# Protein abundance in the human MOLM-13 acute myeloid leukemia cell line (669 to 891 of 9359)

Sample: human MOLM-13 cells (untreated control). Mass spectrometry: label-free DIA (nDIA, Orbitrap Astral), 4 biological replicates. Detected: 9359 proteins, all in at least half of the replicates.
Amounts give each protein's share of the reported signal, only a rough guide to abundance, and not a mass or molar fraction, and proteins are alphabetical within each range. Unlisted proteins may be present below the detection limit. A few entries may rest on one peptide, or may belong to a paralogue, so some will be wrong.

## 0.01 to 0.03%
AARS1; ACADM; ACADVL; ACO2; ACOT7; ADRM1; ADSS2; AIFM1; ANXA6; AP1B1; AP2A1; ARCN1; ARF6; ASNS; ASS1; ATAD3A; ATP1B3; ATP5F1D; BLVRA; BRIX1; BTF3; BZW1; BZW2; C11orf97; CAPNS2; CCAR2.
CHD4; CLTA; CMPK1; COLGALT1; COMT; COPB1; COPB2; CORO1B; CORO1C; CRMP1; CSNK2A1; CSRP1; CTSG; CUTA; DAD1; DAZAP1; DDB1; DDX1; DDX6; DEK; DHRS2; DLD; DLST; DNAJB11; DNM1L; DNM2.
DSTN; DTYMK; DYNC1H1; ECHDC1; EDF1; EFHD2; EID1; EIF2S2; EIF3F; EIF3M; EIF4E; EIF4H; EIF5; EIF5B; ELOB; ERLIN2; ERO1A; FARSB; FKBP3; G6PD; GAR1; GET3; GLOD4; GNAI3; GRPEL1; GSR.
HADH; HEXB; HLA-C; HMGA1; HMGCS2; HNRNPH3; HNRNPUL1; HNRNPUL2; HP1BP3; HSD17B12; IDE; IDI1; ITGAL; KARS1; KPNA2; KRT6A; LACTB2; LARP1; LARS1; LSM7; LTA4H; MANF; MAP4; MAPRE1; MARS1; ME2.
MKI67; MTDH; MYADM; MYBBP1A; MYL3; N4BP1; NAPA; NAT10; NCBP1; NDUFA4; NDUFA8; NDUFAB1; NDUFV2; NIPSNAP3A; NOLC1; NOP56; NOP58; NPM3; NUTF2; OR1M1; OSTF1; PABPC4; PAFAH1B1; PBDC1; PCMT1; PCNP.
PDCD6IP; PDHA1; PFDN6; PFKL; PFKP; PLD3; PPP2R2A; PRMT5; PRMT8; PRPS2; PSMB5; PSMB7; PSMC2; PSMC4; PSMC6; PSMD1; PSMD11; PSMD2; PSMD3; PSMD6; PSMD7; PSMD8; PSME2; PSME3; PSMF1; PTPN6.
PYGL; QARS1; RAB5C; RAC2; RAD23A; RALY; RBM14; RBM3; RBM39; RCC1; RHOG; RNPEP; RPS27; RPS27L; RRM1; RRM2; RTN3; S100A4; SAFB2; SAR1A; SARNP; SEC22B; SET; SF3B2; SFXN1; SLC25A11.
SLC2A1; SMARCC1; SNRNP200; SNRNP70; SNX1; SPTBN2; SQOR; SRRM2; SRSF10; SRSF9; SSR1; SSR4; STOML2; SUPT16H; SURF4; SYPL1; TARDBP; TARS3; TIMM13; TIMM50; TKTL2; TMEM33; TMSB10; TNPO2; TOR1AIP1; TPP2.
TRIM25; TRIR; TSN; TWF2; TXNDC12; U2AF1; UBA2; UFM1; USP5; VBP1; VCL; VKORC1L1; VPS4B; XPO1; YBX3.